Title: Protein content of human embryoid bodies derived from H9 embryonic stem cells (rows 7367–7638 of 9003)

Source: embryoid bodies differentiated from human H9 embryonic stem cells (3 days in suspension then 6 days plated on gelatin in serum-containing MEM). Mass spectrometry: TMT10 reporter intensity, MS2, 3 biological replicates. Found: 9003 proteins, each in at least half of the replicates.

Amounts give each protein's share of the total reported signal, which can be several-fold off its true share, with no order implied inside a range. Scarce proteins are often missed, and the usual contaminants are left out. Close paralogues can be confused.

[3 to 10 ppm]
  ABCA2 ATP-binding cassette sub-family A member 2
  ABCC5 ATP-binding cassette sub-family C member 5
  ABHD13 Protein ABHD13
  ADAT1 tRNA-specific adenosine deaminase 1
  ADGRL1 Adhesion G protein-coupled receptor L1
  ADIRF Adipogenesis regulatory factor
  AGFG2 Arf-GAP domain and FG repeat-containing protein 2
  AMMECR1L AMMECR1-like protein
  ANGPTL3 Angiopoietin-related protein 3
  AP3S2 AP-3 complex subunit sigma-2
  ARHGAP19 Rho GTPase-activating protein 19
  ARHGDIB Rho GDP-dissociation inhibitor 2
  ATP6V1B1 V-type proton ATPase subunit B, kidney isoform
  ATP8A1 Phospholipid-transporting ATPase IA
  ATRIP ATR-interacting protein
  AZI2 5-azacytidine-induced protein 2
  BBLN Bublin coiled-coil protein
  BBS5 BBSome complex member BBS5
  BCL7B B-cell CLL/lymphoma 7 protein family member B
  BCORL1 BCL-6 corepressor-like protein 1
  BLZF1 Golgin-45
  BNC2 Zinc finger protein basonuclin-2
  BORCS8 BLOC-1-related complex subunit 8
  C2orf69 Mitochondrial protein C2orf69
  CABLES1 CDK5 and ABL1 enzyme substrate 1
  CASP4 Caspase-4
  CBFA2T2 Protein CBFA2T2
  CDC42SE2 CDC42 small effector protein 2
  CDC45 Cell division control protein 45 homolog
  CDH4 Cadherin-4
  CENPL Centromere protein L
  CEP20 Centrosomal protein 20
  CEP95 Centrosomal protein of 95 kDa
  CERCAM Inactive glycosyltransferase 25 family member 3
  CERS1 Ceramide synthase 1
  CHCHD1 Small ribosomal subunit protein mS37
  CHRM2 Muscarinic acetylcholine receptor M2
  CHSY1 Chondroitin sulfate synthase 1
  CIB1 Calcium and integrin-binding protein 1
  CIC Protein capicua homolog
  CMTM3 CKLF-like MARVEL transmembrane domain-containing protein 3
  CMTR2 Cap-specific mRNA (nucleoside-2'-O-)-methyltransferase 2
  CNTN1 Contactin-1
  CNTN5 Contactin-5
  COPRS Coordinator of PRMT5 and differentiation stimulator
  COX19 Cytochrome c oxidase assembly protein COX19
  CPQ Carboxypeptidase Q
  CREB3L2 Cyclic AMP-responsive element-binding protein 3-like protein 2
  CTU2 Cytoplasmic tRNA 2-thiolation protein 2
  DDA1 DET1- and DDB1-associated protein 1
  DDX11L8 Putative ATP-dependent DNA helicase DDX11-like protein 8
  DENND6A Protein DENND6A
  DEPDC7 DEP domain-containing protein 7
  DGCR2 Integral membrane protein DGCR2/IDD
  DHDDS Dehydrodolichyl diphosphate synthase complex subunit DHDDS
  DHRS13 Dehydrogenase/reductase SDR family member 13
  DHRSX Polyprenol dehydrogenase
  DMAC2 Distal membrane-arm assembly complex protein 2
  DMWD Dystrophia myotonica WD repeat-containing protein
  DYNLT3 Dynein light chain Tctex-type 3
  EPC2 Enhancer of polycomb homolog 2
  EPDR1 Mammalian ependymin-related protein 1
  EPS8L1 Epidermal growth factor receptor kinase substrate 8-like protein 1
  EXT1 Exostosin-1
  F11 Coagulation factor XI
  FAM110B Protein FAM110B
  FAM168A Protein FAM168A
  FAM234A Protein FAM234A
  FANCE Fanconi anemia group E protein
  FARP2 FERM, ARHGEF and pleckstrin domain-containing protein 2
  FBLN7 Fibulin-7
  FBXO10 F-box only protein 10
  FBXO42 F-box only protein 42
  FBXO9 F-box only protein 9
  FEZ1 Fasciculation and elongation protein zeta-1
  FKBP11 Peptidyl-prolyl cis-trans isomerase FKBP11
  FKBP1B Peptidyl-prolyl cis-trans isomerase FKBP1B
  FLVCR1 Choline/ethanolamine transporter FLVCR1
  FOXJ3 Forkhead box protein J3
  FRS2 Fibroblast growth factor receptor substrate 2
  GALNT4 Polypeptide N-acetylgalactosaminyltransferase 4
  GALNT5 Polypeptide N-acetylgalactosaminyltransferase 5
  GAS7 Growth arrest-specific protein 7
  GEN1 Flap endonuclease GEN homolog 1
  GFOD2 Glucose-fructose oxidoreductase domain-containing protein 2
  GLT8D2 Glycosyltransferase 8 domain-containing protein 2
  GPATCH2L G patch domain-containing protein 2-like
  GPRC5B G-protein coupled receptor family C group 5 member B
  GRAMD1B Protein Aster-B
  H7C417 CRAL-TRIO domain-containing protein
  HECW2 E3 ubiquitin-protein ligase HECW2
  HES1 Transcription factor HES-1
  HEXIM2 Protein HEXIM2
  HJURP Holliday junction recognition protein
  HSF2 Heat shock factor protein 2
  HSPB6 Heat shock protein beta-6
  HSPB7 Heat shock protein beta-7
  IFIT2 Interferon-induced protein with tetratricopeptide repeats 2
  IRAK1 Interleukin-1 receptor-associated kinase 1
  ITFG1 T-cell immunomodulatory protein
  ITGB6 Integrin beta-6
  JPH1 Junctophilin-1
  KANK4 KN motif and ankyrin repeat domain-containing protein 4
  KAT2A Histone acetyltransferase KAT2A
  KCNMA1 Calcium-activated potassium channel subunit alpha-1
  KCTD2 BTB/POZ domain-containing protein KCTD2
  KIAA1958 Uncharacterized protein KIAA1958
  KIFC3 Kinesin-like protein KIFC3
  KLC3 Kinesin light chain 3
  KLF3 Krueppel-like factor 3
  KLHL12 Kelch-like protein 12
  KLHL22 Kelch-like protein 22
  KMT5C Histone-lysine N-methyltransferase KMT5C
  LCA5 Lebercilin
  LETMD1 LETM1 domain-containing protein 1
  LRRC45 Leucine-rich repeat-containing protein 45
  LZTS3 Leucine zipper putative tumor suppressor 3
  MAN2C1 Alpha-mannosidase 2C1
  MAP2K5 Dual specificity mitogen-activated protein kinase kinase 5
  MAP3K11 Mitogen-activated protein kinase kinase kinase 11
  MAP9 Microtubule-associated protein 9
  MAPKAPK5 MAP kinase-activated protein kinase 5
  MASP1 Mannan-binding lectin serine protease 1
  MAST1 Microtubule-associated serine/threonine-protein kinase 1
  MDM4 Protein Mdm4
  MED13 Mediator of RNA polymerase II transcription subunit 13
  MED21 Mediator of RNA polymerase II transcription subunit 21
  MEGF8 Multiple epidermal growth factor-like domains protein 8
  METAP1D Methionine aminopeptidase 1D, mitochondrial
  MFSD12 Major facilitator superfamily domain-containing protein 12
  MGAT4B Alpha-1,3-mannosyl-glycoprotein 4-beta-N-acetylglucosaminyltransferase B
  MKNK1 MAP kinase-interacting serine/threonine-protein kinase 1
  MRGBP MRG/MORF4L-binding protein
  MRM2 rRNA methyltransferase 2, mitochondrial
  MRPL33 Large ribosomal subunit protein bL33m
  MTFR1L Mitochondrial fission regulator 1-like
  MYH7/MYH3 Myosin-7
  MYPN Myopalladin
  MZT1 Mitotic-spindle organizing protein 1
  NDFIP2 NEDD4 family-interacting protein 2
  NDUFAF6 NADH dehydrogenase (ubiquinone) complex I, assembly factor 6
  NFKBIB NF-kappa-B inhibitor beta
  NFYA Nuclear transcription factor Y subunit alpha
  NHS Actin remodeling regulator NHS
  NLGN3 Neuroligin-3
  NMI N-myc-interactor
  NOL3 Nucleolar protein 3
  NPRL2 GATOR1 complex protein NPRL2
  NSMCE4A Non-structural maintenance of chromosomes element 4 homolog A
  OAF Out at first protein homolog
  ORM1 Alpha-1-acid glycoprotein 1
  OTUD3 OTU domain-containing protein 3
  OVCA2 Esterase OVCA2
  OXLD1/ZNF598 Oxidoreductase-like domain-containing protein 1
  PACS2 Phosphofurin acidic cluster sorting protein 2
  PAN3 PAN2-PAN3 deadenylation complex subunit PAN3
  PARL Presenilin-associated rhomboid-like protein, mitochondrial
  PBLD Phenazine biosynthesis-like domain-containing protein
  PBX3 Pre-B-cell leukemia transcription factor 3
  PEX26 Peroxisome assembly protein 26
  PGAP4 GPI-N-acetylgalactosamine transferase PGAP4
  PHKA1 Phosphorylase b kinase regulatory subunit alpha, skeletal muscle isoform
  PHKG2 Phosphorylase b kinase gamma catalytic chain, liver/testis isoform
  PIGA Phosphatidylinositol N-acetylglucosaminyltransferase subunit A
  PIP4P2 Type 2 phosphatidylinositol 4,5-bisphosphate 4-phosphatase
  PITPNM2 Membrane-associated phosphatidylinositol transfer protein 2
  PKDCC Extracellular tyrosine-protein kinase PKDCC
  PKMYT1 Membrane-associated tyrosine- and threonine-specific cdc2-inhibitory kinase
  PLXNA2 Plexin-A2
  PNPO Pyridoxine-5'-phosphate oxidase
  POC5 Centrosomal protein POC5
  POLL DNA polymerase lambda
  POLR3K DNA-directed RNA polymerase III subunit RPC10
  POTEI POTE ankyrin domain family member I
  PPFIA4 Liprin-alpha-4
  PPM1D Protein phosphatase 1D
  PRELID1 PRELI domain-containing protein 1, mitochondrial
  PREX2 Phosphatidylinositol 3,4,5-trisphosphate-dependent Rac exchanger 2 protein
  PRKD3 Serine/threonine-protein kinase D3
  PSG5/PSG7/PSG4 Pregnancy-specific beta-1-glycoprotein 5
  PTPRU Receptor-type tyrosine-protein phosphatase U
  PTRH1 Peptidyl-tRNA hydrolase
  RAB11FIP2 Rab11 family-interacting protein 2
  RAB3IP Rab-3A-interacting protein
  RAB4B Ras-related protein Rab-4B
  RAC3 Ras-related C3 botulinum toxin substrate 3
  RASA4/RASA4B Ras GTPase-activating protein 4
  RASSF7 Ras association domain-containing protein 7
  RCCD1 RCC1 domain-containing protein 1
  RELN Reelin
  RGN Regucalcin
  RNASE4 Ribonuclease 4
  RNASEL 2-5A-dependent ribonuclease
  RNF141 RING finger protein 141
  RNF7 RING-box protein 2
  RPS6KA5 Ribosomal protein S6 kinase alpha-5
  RSAD1 Radical S-adenosyl methionine domain-containing protein 1, mitochondrial
  RWDD3 RWD domain-containing protein 3
  S100A3 Protein S100-A3
  SCARF2 Scavenger receptor class F member 2
  SCHIP1/IQCJ-SCHIP1 Schwannomin-interacting protein 1
  SDK1 Protein sidekick-1
  SERINC1 Serine incorporator 1
  SFXN4 Sideroflexin-4
  SLC25A23 Mitochondrial adenyl nucleotide antiporter SLC25A23
  SLC25A40 Mitochondrial glutathione transporter SLC25A40
  SLC26A2 Sulfate transporter
  SLC27A6 Long-chain fatty acid transport protein 6
  SLC2A10 Solute carrier family 2, facilitated glucose transporter member 10
  SLC2A13 Proton myo-inositol cotransporter
  SLC8A2 Sodium/calcium exchanger 2
  SLC9A7 Sodium/hydrogen exchanger 7
  SMIM26 Small integral membrane protein 26
  SNX11 Sorting nexin-11
  SP100 Nuclear autoantigen Sp-100
  SP8/SP9 Transcription factor Sp8
  SPATA20 Spermatogenesis-associated protein 20
  SPHK1 Sphingosine kinase 1
  SPIN2B/SPIN2A Spindlin-2B
  SPINT2 Kunitz-type protease inhibitor 2
  SPNS1 Protein spinster homolog 1
  STARD10 START domain-containing protein 10
  STX10 Syntaxin-10
  STXBP5 Syntaxin-binding protein 5
  SUPT7L STAGA complex 65 subunit gamma
  SUV39H2 Histone-lysine N-methyltransferase SUV39H2
  SYDE1 Rho GTPase-activating protein SYDE1
  TBX2 T-box transcription factor TBX2
  TFPT TCF3 fusion partner
  TIMP1 Metalloproteinase inhibitor 1
  TMEM39A Transmembrane protein 39A
  TMEM47 Transmembrane protein 47
  TMEM63B Mechanosensitive cation channel TMEM63B
  TMEM98 Transmembrane protein 98
  TMTC4 Protein O-mannosyl-transferase TMTC4
  TMUB1 Transmembrane and ubiquitin-like domain-containing protein 1
  TNRC6A Trinucleotide repeat-containing gene 6A protein
  TPGS2 Tubulin polyglutamylase complex subunit 2
  TRAPPC6A Trafficking protein particle complex subunit 6A
  TRDMT1 tRNA (cytosine(38)-C(5))-methyltransferase
  TRIM39 E3 ubiquitin-protein ligase TRIM39
  TRO Trophinin
  TRPM4 Transient receptor potential cation channel subfamily M member 4
  TSC22D3 TSC22 domain family protein 3
  TTC7B Tetratricopeptide repeat protein 7B
  TXNDC16 Thioredoxin domain-containing protein 16
  UBIAD1 UbiA prenyltransferase domain-containing protein 1
  USE1 Vesicle transport protein USE1
  USF2 Upstream stimulatory factor 2
  USP44 Ubiquitin carboxyl-terminal hydrolase 44
  USP46 Ubiquitin carboxyl-terminal hydrolase 46
  VGLL4 Transcription cofactor vestigial-like protein 4
  VPS37C Vacuolar protein sorting-associated protein 37C
  WRAP73 WD repeat-containing protein WRAP73
  YBEY Endoribonuclease YbeY
  YJU2B Probable splicing factor YJU2B
  ZBED5 Zinc finger BED domain-containing protein 5
  ZBTB11 Zinc finger and BTB domain-containing protein 11
  ZC3H10 Zinc finger CCCH domain-containing protein 10
  ZC3H3 Zinc finger CCCH domain-containing protein 3
  ZC3H8 Zinc finger CCCH domain-containing protein 8
  ZFAND3 AN1-type zinc finger protein 3
  ZFHX3 Zinc finger homeobox protein 3
  ZNF260 Zinc finger protein 260
  ZNF385A Zinc finger protein 385A
  ZNF664 Zinc finger protein 664
  ZNF689 Zinc finger protein 689
  ZNF691 Zinc finger protein 691
  ZNF761 Zinc finger protein 761
  ZNHIT2 Zinc finger HIT domain-containing protein 2
  ZRANB3 DNA annealing helicase and endonuclease ZRANB3
  ZZZ3 ZZ-type zinc finger-containing protein 3